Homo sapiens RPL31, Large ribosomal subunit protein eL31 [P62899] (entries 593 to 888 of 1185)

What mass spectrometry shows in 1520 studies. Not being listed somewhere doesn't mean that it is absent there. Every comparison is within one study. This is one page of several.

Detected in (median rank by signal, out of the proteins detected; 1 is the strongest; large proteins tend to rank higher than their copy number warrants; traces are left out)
- midbrain organoids — no. 870 of 6300 (1 study)
- skin mast cells — no. 600 of 2900 (1 study)
- tonsil — no. 670 of 3600 (2 studies, 560 to 770)
- WM-266-4 cells — no. 550 of 2500 (1 study)
- GSC456 glioblastoma stem cells — no. 940 of 7000 (1 study)
- lung tumor — no. 800 of 5100 (4 studies, 290 to 1500)
- SK-N-SH cells (Homo sapiens with Severe acute respiratory syndrome coronavirus 2) — no. 760 of 4600 (1 study)
- kidney tubular epithelial cells — no. 1100 of 9200 (1 study)
- hepatic progenitor cells — no. 650 of 3400 (1 study)
- outer foreskin — no. 280 of 600 (1 study)
- A549 cells (Homo sapiens with Human adenovirus C serotype 5) — no. 850 of 5600 (1 study)
- MDA-MB-435 cells — no. 510 of 2000 (1 study)
- Caco-2 cells (Homo sapiens with Severe acute respiratory syndrome coronavirus 2) — no. 820 of 5100 (4 studies, 260 to 1100)
- LM3 cells — no. 840 of 5300 (1 study)
- TT cells — no. 1100 of 8100 (1 study)
- peripheral blood AML blasts — no. 870 of 5500 (1 study)
- Hs 578T cells — no. 880 of 5600 (2 studies, 730 to 1000)
- PC-3 and PC-3M cells — no. 600 of 2600 (1 study)
- LOUCY cells — no. 710 of 3600 (1 study)
- PEER cells — no. 690 of 3400 (1 study)
- glioblastoma stem cells — no. 640 of 2900 (2 studies, 470 to 820)
- esophagus — no. 630 of 2800 (6 studies, 140 to 1600)
- 2-cell embryo — no. 930 of 6100 (1 study)
- CD34+ bone marrow cells — no. 760 of 4100 (1 study)
- Huh1 cells — no. 910 of 5900 (2 studies, 100 to 1700)
- sensorimotor cortex — no. 680 of 3200 (1 study)
- middle temporal gyrus — no. 690 of 3200 (1 study)
- keratinocytes — no. 770 of 4100 (6 studies, 48 to 1100)
- DKFZ-BT40 cells — no. 910 of 5600 (1 study)
- pluripotent stem cell-derived neurons — no. 780 of 4100 (1 study)
- brainstem — no. 770 of 4000 (1 study)
- bone marrow stromal stem cells — no. 740 of 3700 (1 study)
- thyroid — no. 550 of 2000 (2 studies, 470 to 630)
- memory T cells — no. 910 of 5500 (1 study)
- epithelial cells — no. 660 of 2900 (1 study)
- ARPE-19 cells — no. 1000 of 6600 (2 studies, 220 to 1800)
- synovial membrane — no. 1000 of 7000 (1 study)
- iPSC-derived neural stem cells (Homo sapiens with Zika virus) — no. 480 of 1500 (1 study)
- subcutaneous adipose tissue — no. 780 of 3900 (3 studies, 570 to 2700)
- substantia nigra — no. 890 of 5000 (2 studies, 480 to 1300)
- LX-2 cells — no. 1100 of 7300 (2 studies, 79 to 2100)
- KARPAS-45 cells — no. 740 of 3400 (1 study)
- CHLA-266 cells — no. 670 of 2700 (1 study)
- bladder cancer cell lines — no. 890 of 4900 (1 study)
- conventional CD4+ T cells — no. 700 of 3000 (1 study)
- HEK293T cells (Homo sapiens with Human immunodeficiency virus 2) — no. 370 of 820 (1 study)
- brown adipocytes — no. 710 of 3100 (1 study)
- retina — no. 820 of 4100 (2 studies, 660 to 980)
- NB4 cells — no. 910 of 4900 (2 studies, 530 to 1300)
- trophoblast stem cells — no. 940 of 5200 (2 studies, 110 to 1800)
- organotypic epidermis — no. 1100 of 6700 (1 study)
- HEK293T cells (Homo sapiens with Human immunodeficiency virus 1) — no. 370 of 800 (1 study)
- skin — no. 710 of 2900 (13 studies, middle half 240 to 880)
- LNCaP-abl cells — no. 570 of 1900 (1 study)
- hepatocyte spheroids — no. 760 of 3200 (3 studies, 240 to 910)
- cultured breast cell line — no. 1100 of 6900 (1 study)
- cartilage chondrocytes — no. 740 of 3100 (1 study)
- regulatory T cells — no. 740 of 3100 (1 study)
- ALL-SIL cells — no. 770 of 3300 (1 study)
- BPH1 cells — no. 530 of 1600 (1 study)
- BT-549 cells — no. 1000 of 5900 (4 studies, 170 to 2000)
- GP2d cells — no. 1100 of 6200 (1 study)
- anus — no. 690 of 2600 (1 study)
- stem cell-derived cerebral organoids — no. 1000 of 5600 (1 study)
- Expi293F cells — no. 790 of 3400 (1 study)
- cancer-associated fibroblasts — no. 1100 of 6700 (2 studies, 1100 to 1200)
- T-ALL cells — no. 950 of 4800 (2 studies, 580 to 1300)
- macrophages — no. 830 of 3600 (2 studies, 640 to 1000)
- iPSC-derived neural stem cells — no. 530 of 1500 (1 study)
- iPSC-derived neural cells — no. 1300 of 8300 (1 study)
- breast — no. 610 of 1900 (5 studies, 290 to 1100)
- gingiva — no. 530 of 1400 (1 study)
- kidney tubules — no. 980 of 5000 (1 study)
- sperm — no. 880 of 4000 (5 studies, 380 to 2500)
- spinal cord — no. 400 of 820 (1 study)
- skull — no. 920 of 4200 (2 studies, 690 to 1100)
- HFFF-TERT fibroblasts (Homo sapiens with Human betaherpesvirus 5) — no. 1200 of 7000 (2 studies, 790 to 1600)
- RD cells (Homo sapiens with Enterovirus A71) — no. 730 of 2600 (1 study)
- TEX cells — no. 1200 of 6800 (1 study)
- SW48 cells — no. 840 of 3400 (1 study)
- monocytes — no. 780 of 2900 (4 studies, 240 to 1100)
- pancreatic tumor epithelium — no. 810 of 3200 (1 study)
- MKN cells — no. 690 of 2200 (1 study)
- gastric tumor tissue — no. 560 of 1500 (1 study)
- MCF7 and T47D cells — no. 1300 of 7400 (1 study)
- epidermal keratinocytes — no. 800 of 2900 (3 studies, 140 to 850)
- germinal vesicle oocytes — no. 1100 of 6000 (1 study)
- interventricular septum — no. 1100 of 5400 (1 study)
- tumor-associated macrophages — no. 1000 of 4700 (2 studies, 670 to 1300)
- iPSC-derived neural stem cells (Homo sapiens with Dengue virus) — no. 570 of 1500 (1 study)
- dental pulp stem cells — no. 980 of 4400 (1 study)
- iPS cells — no. 860 of 3400 (5 studies, 91 to 1100)
- embryoid bodies — no. 1300 of 7200 (1 study)
- monocyte-derived dendritic cells — no. 690 of 2100 (1 study)
- heart — no. 900 of 3500 (4 studies, 680 to 1100)
- HL-60 cells — no. 1100 of 5400 (5 studies, 660 to 1900)
- sputum — no. 690 of 2000 (1 study)
- ovarian clear cell carcinoma cells — no. 1200 of 6100 (1 study)
- intervertebral disc — no. 580 of 1400 (1 study)
- mitral valve — no. 850 of 3000 (1 study)
- NCI-H1568 cells — no. 1300 of 7200 (1 study)
- endometrial stromal cells — no. 560 of 1300 (1 study)
- temporal cortex — no. 1100 of 4800 (2 studies, 700 to 1500)
- jejunal enteroids — no. 1300 of 6700 (1 study)
- fibroblasts (Homo sapiens with Murine respirovirus) — no. 1400 of 7300 (1 study)
- jejunal enterocytes — no. 1300 of 6200 (1 study)
- OE33 cells — no. 1100 of 4600 (2 studies, 400 to 1800)
- HLE-B3 cells — no. 1100 of 4600 (1 study)
- frontal cortex — no. 1000 of 3900 (4 studies, 660 to 2500)
- tear fluid — no. 840 of 2700 (6 studies, 560 to 1500)
- LN-229 cells — no. 870 of 2900 (1 study)
- UM-UC-3 cells — no. 1000 of 4100 (2 studies, 410 to 1700)
- iPSC-derived neuronal cells — no. 1400 of 7600 (1 study)
- CHP-212 cells — no. 720 of 1900 (1 study)
- D283 Med cells — no. 1600 of 9600 (1 study)
- THP-1 macrophages (Homo sapiens with Vaccinia virus) — no. 1400 of 7200 (1 study)
- BT-474 cells — no. 1300 of 5800 (4 studies, 150 to 2400)
- craniopharyngioma — no. 1000 of 3600 (1 study)
- tubulointerstitium — no. 600 of 1300 (1 study)
- skeletal muscle fibers — no. 720 of 1800 (5 studies, 620 to 1600)
- urinary bladder — no. 1100 of 4600 (1 study)
- dentate gyrus — no. 1200 of 4900 (1 study)
- Tig120 fibroblasts — no. 990 of 3500 (1 study)
- adipose tissue mast cells — no. 930 of 3000 (1 study)
- subplate — no. 490 of 830 (1 study)
- cortical organoids — no. 1200 of 4900 (4 studies, 620 to 1700)
- meninges — no. 910 of 2800 (2 studies, 860 to 960)
- tumor interstitial fluid — no. 820 of 2200 (1 study)
- skull bone marrow — no. 1200 of 4300 (1 study)
- Hs68 cells — no. 590 of 1200 (1 study)
- ileal surface epithelium — no. 570 of 1100 (1 study)
- peripheral blood mononuclear cells — no. 1400 of 5900 (5 studies, 140 to 2900)
- placenta — no. 800 of 2100 (2 studies, 650 to 950)
- BT12 cells — no. 860 of 2400 (1 study)
- sonicate fluid — no. 930 of 2700 (1 study)
- DKFZ-BT66 cells — no. 1300 of 5700 (1 study)
- nucleus pulposus — no. 510 of 830 (1 study)
- iPSC-derived cortical neurons — no. 1300 of 5500 (2 studies, 210 to 2400)
- meningioma — no. 830 of 2100 (1 study)
- skeletal muscle — no. 860 of 2300 (14 studies, middle half 680 to 1100)
- soleus muscle — no. 1200 of 4700 (2 studies, 270 to 2200)
- breast lobules — no. 540 of 900 (1 study)
- gastric tumor stroma — no. 710 of 1500 (1 study)
- proximal tubular epithelial cells — no. 1400 of 6400 (1 study)
- JHOC-5 cells — no. 1500 of 6900 (2 studies, 340 to 2700)
- chorionic villi — no. 710 of 1500 (1 study)
- intestinal epithelial cell monolayers — no. 1400 of 5500 (1 study)
- small intestine epithelium — no. 550 of 890 (1 study)
- lentoid bodies — no. 1700 of 8700 (1 study)
- heart left ventricle — no. 1200 of 4300 (4 studies, 1100 to 3000)
- AC16 cells (Homo sapiens with Severe acute respiratory syndrome coronavirus 2) — no. 1300 of 4400 (1 study)
- OCI cells — no. 1000 of 2900 (1 study)
- testis — no. 1200 of 3900 (2 studies, 520 to 1800)
- cortical neurons — no. 890 of 2200 (1 study)
- monocytes (Homo sapiens with Zika virus) — no. 1000 of 2800 (1 study)
- blood — no. 1100 of 3400 (1 study)
- A549-hACE2 cells (Homo sapiens with Severe acute respiratory syndrome coronavirus 2) — no. 1600 of 6700 (1 study)
- A549-hACE2 cells — no. 1600 of 6700 (1 study)
- nasal mucosa — no. 1200 of 4000 (1 study)
- prefrontal cortex — no. 1800 of 8500 (1 study)
- left atrium — no. 1400 of 5300 (1 study)
- C-28/I2 cells — no. 1200 of 3800 (1 study)
- cervical squamous cell carcinoma cells — no. 1600 of 6300 (1 study)
- jejunal mucosa — no. 1600 of 6400 (1 study)
- seminal vesicle — no. 860 of 1800 (1 study)
- skeletal muscle myotubes — no. 1200 of 3400 (2 studies, 510 to 1900)
- HGEK-16 gingival keratinocytes — no. 1100 of 3100 (1 study)
- upper respiratory tract swabs (Homo sapiens with Severe acute respiratory syndrome coronavirus 2) — no. 720 of 1200 (1 study)
- outer annulus fibrosus — no. 800 of 1500 (1 study)
- right atrium — no. 1500 of 5200 (2 studies, 1300 to 1700)
- vertebra bone marrow — no. 1600 of 5400 (1 study)
- left ventricle — no. 1500 of 5000 (5 studies, 780 to 1700)
- UPMD2 cells — no. 1200 of 3200 (1 study)
- kidney cortex — no. 1200 of 3100 (3 studies, 240 to 1800)
- uterine fluid — no. 1100 of 2400 (1 study)
- HUVEC-CS cells — no. 1700 of 5900 (1 study)
- PeTa cells — no. 1300 of 3700 (1 study)
- pancreatic tumor stroma — no. 980 of 1900 (1 study)
- ACH-3P cells — no. 1100 of 2600 (1 study)
- placental villi (Homo sapiens with Zika virus) — no. 1300 of 3200 (1 study)
- placental villi — no. 1300 of 3200 (1 study)
- HGEK-16 gingival keratinocytes (Homo sapiens with Aggregatibacter aphrophilus with Aggregatibacter actinomycetemcomitans) — no. 1300 of 3300 (1 study)
- NCI-H929 cells — no. 2100 of 8500 (1 study)
- WaGa cells (Homo sapiens with Merkel cell polyomavirus) — no. 1500 of 4200 (1 study)
- MDA-MB-231-LM2 cells — no. 1700 of 5600 (1 study)
- white matter — no. 1400 of 3600 (3 studies, 580 to 1800)
- iPSC-derived retinal pigment epithelium — no. 2000 of 7600 (1 study)
- JJN-3 cells — no. 2200 of 8400 (1 study)
- RC-K8 cells — no. 2100 of 7800 (1 study)
- umbilical cord blood — no. 1100 of 2200 (1 study)
- muscle-tendon tissue — no. 1300 of 3000 (1 study)
- semen — no. 1000 of 1800 (1 study)
- HGEK-16 gingival keratinocytes (Homo sapiens with Aggregatibacter aphrophilus) — no. 1400 of 3300 (1 study)
- naive pluripotent stem cells — no. 1600 of 4300 (1 study)
- hippocampus — no. 1600 of 4100 (4 studies, 720 to 2200)
- mammary epithelial and breast cancer cell lines — no. 1600 of 4300 (1 study)
- coronary artery endothelial cells — no. 1700 of 4700 (3 studies, 180 to 1800)
- occipital cortex — no. 1500 of 3800 (1 study)
- blood neutrophils — no. 1600 of 4000 (7 studies, 730 to 2400)
- medulla oblongata — no. 1400 of 2900 (1 study)
- cerebellum — no. 1600 of 3800 (3 studies, 480 to 1700)
- oocytes — no. 1100 of 1900 (1 study)
- HGEK-16 gingival keratinocytes (Homo sapiens with Aggregatibacter actinomycetemcomitans) — no. 1500 of 3300 (1 study)
- endothelial cells — no. 1300 of 2700 (2 studies, 120 to 2500)
- oral squamous cell carcinoma tissue — no. 1100 of 1700 (1 study)
- kidney tubulointerstitium — no. 2200 of 6800 (1 study)
- prostate tumor xenograft — no. 1000 of 1500 (1 study)
- cultured adipocytes — no. 2100 of 6000 (1 study)
- retinal pigment epithelium — no. 2300 of 7100 (1 study)
- urothelial tumoroids — no. 1700 of 3800 (1 study)
- motor cortex — no. 1500 of 3000 (1 study)
- PANC-1 and stellate cell co-culture — no. 1300 of 2200 (1 study)
- paraganglioma — no. 1600 of 3500 (1 study)
- adipocytes — no. 1700 of 3700 (2 studies, 1500 to 1800)
- HCCLM3 cells — no. 2100 of 5800 (1 study)
- UPMM3 cells — no. 1600 of 3200 (1 study)
- HFE cells — no. 1100 of 1700 (1 study)
- VM-Cub-1 cells — no. 1400 of 2400 (1 study)
- right atrial appendage — no. 1800 of 3900 (1 study)
- glomerulus — no. 1200 of 1800 (3 studies, 800 to 1500)
- infrarenal aorta — no. 1400 of 2300 (1 study)
- hepatocyte-like cells — no. 1600 of 3300 (1 study)
- mature monocyte-derived dendritic cells (Homo sapiens with human herpesvirus 2) — no. 1800 of 3800 (1 study)
- NLF cells — no. 1800 of 3600 (1 study)
- colon mucosa — no. 1900 of 4100 (2 studies, 1300 to 2600)
- neutrophils — no. 1700 of 3200 (3 studies, 1300 to 2400)
- lymphoblastoid cells — no. 1900 of 3600 (2 studies, 1700 to 2000)
- LM2 cells — no. 2700 of 7400 (1 study)
- dorsolateral prefrontal cortex — no. 1700 of 2800 (1 study)
- monocyte-derived mature dendritic cells — no. 2000 of 3900 (1 study)
- QH cells — no. 1900 of 3500 (1 study)
- monocyte-derived mature dendritic cells (Homo sapiens with Human alphaherpesvirus 1) — no. 2000 of 3900 (1 study)
- acute myeloid leukemia cells — no. 2100 of 4300 (1 study)
- pleura — no. 2500 of 5500 (1 study)
- urothelial tumor cells — no. 2100 of 3700 (1 study)
- iris — no. 1800 of 2800 (1 study)
- internal thoracic artery endothelial cells — no. 1900 of 3000 (1 study)
- monocyte-derived mature dendritic cells (Homo sapiens with Human alphaherpesvirus 2) — no. 2100 of 3900 (1 study)
- aortic valve — no. 2100 of 3800 (1 study)
- peripheral blood leukocytes — no. 2200 of 4100 (1 study)
- WI-38 cells — no. 1700 of 2500 (1 study)
- mature monocyte-derived dendritic cells (Homo sapiens with human herpesvirus 1) — no. 2200 of 3800 (1 study)
- temporal lobe — no. 2200 of 3800 (1 study)
- pancreatic cancer cell lines — no. 2200 of 3500 (1 study)
- premotor cortex — no. 2300 of 3700 (1 study)
- NBL-S cells — no. 2400 of 3900 (1 study)
- mature monocyte-derived dendritic cells — no. 2400 of 3800 (1 study)
- giant cell tumor of bone cells — no. 3400 of 7000 (1 study)
- osteosarcoma cells — no. 3700 of 7100 (1 study)
- osteoblasts — no. 4000 of 7100 (1 study)

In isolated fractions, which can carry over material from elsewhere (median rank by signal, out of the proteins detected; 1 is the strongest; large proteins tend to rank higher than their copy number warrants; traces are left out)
- HEK293F cells, sucrose cushion pellet — no. 18 of 2000 (1 study)
- UM-UC-3 cells, extracellular matrix — no. 12 of 650 (1 study)
- J82 cells, extracellular matrix — no. 12 of 430 (1 study)
- iPSC-derived cardiac fibroblast matrix, decellularized extracellular matrix — no. 51 of 5700 (1 study)
- HEK293F cells, microsomes — no. 51 of 3500 (1 study)
- fibroblasts, ribosomes — no. 18 of 400 (1 study)
- HEK293 cells, polysome fractions 9-10 — no. 59 of 2900 (1 study)
- HEK293 cells, polysome fractions 11-20 — no. 57 of 2300 (1 study)
- HEK293 cells, Sarkosyl-soluble fraction — no. 71 of 3300 (1 study)
- HEK293T cells, microsomes — no. 100 of 6400 (1 study)
- dermal fibroblasts, extracellular matrix — no. 48 of 1400 (1 study)
- HEK293T cells, SDS-insoluble fraction — no. 22 of 280 (1 study)
- mammary epithelial cells, ribosomes — no. 40 of 880 (1 study)
- MDA-MB-231 cells, membranes — no. 93 of 4300 (1 study)
- T24 cells, extracellular matrix — no. 43 of 880 (1 study)
- HEK293F cells, cytosol — no. 79 of 2900 (1 study)
- Expi293F cells, ribosomes — no. 30 of 410 (1 study)
- Huh7 cells, polysomes (Homo sapiens with Zika virus) — no. 47 of 960 (1 study)
- MM.1S cells, cell surface — no. 83 of 2900 (1 study)
- HEK293F cells, cytoplasm — no. 120 of 5700 (1 study)
- U-87 MG cells, histones — no. 29 of 320 (1 study)
- IMR-90 cells, insoluble fraction — no. 140 of 7300 (1 study)
- foreskin fibroblasts, cytoplasm — no. 130 of 5900 (1 study)
- U2OS cells, microtubule-enriched residue — no. 97 of 2800 (1 study)
- MDA-MB-231 cells, nucleus — no. 130 of 4600 (1 study)
- Huh7 cells, polysomes — no. 62 of 990 (1 study)
- BLaER1 cells, chromatin — no. 140 of 4800 (1 study)
- NLF cells, plasma membrane — no. 140 of 4300 (1 study)
- substantia nigra, neuromelanin granules — no. 89 of 1800 (1 study)
- umbilical vein endothelial cells, mitochondria — no. 110 of 2900 (1 study)
- BEAS-2B cells, cytoplasm — no. 140 of 3800 (1 study)
- MDA-MB-231 cells, cytosol — no. 140 of 4200 (1 study)
- Huh7 cells, polysomes (Homo sapiens with Poliovirus) — no. 71 of 990 (1 study)
- NBL-S cells, plasma membrane — no. 160 of 4800 (1 study)
- HCT116 cells, nucleoli — no. 73 of 970 (1 study)
- virions (Zaire ebolavirus with Homo sapiens) — no. 140 of 3300 (1 study)
- HL-60 cells, nucleus — no. 100 of 1900 (1 study)
- induced pluripotent stem cells, mitochondria-enriched membranes — no. 150 of 3300 (1 study)
- foreskin fibroblasts, nucleus — no. 170 of 4500 (1 study)
- SK-N-BE(2)-C cells, plasma membrane — no. 180 of 4900 (1 study)
- Huh7 cells, polysomes (Homo sapiens with Dengue virus) — no. 78 of 880 (1 study)
- AGS cells, extracellular vesicles — no. 100 of 1400 (1 study)
- ARPE-19 cells, early endosomes — no. 140 of 2600 (1 study)
- apoptotic bodies, extracellular vesicles — no. 130 of 2200 (1 study)
- MCF7 cells, cytosol — no. 79 of 810 (1 study)
- RPE1 cells, DNA-protein cross-links — no. 130 of 2200 (1 study)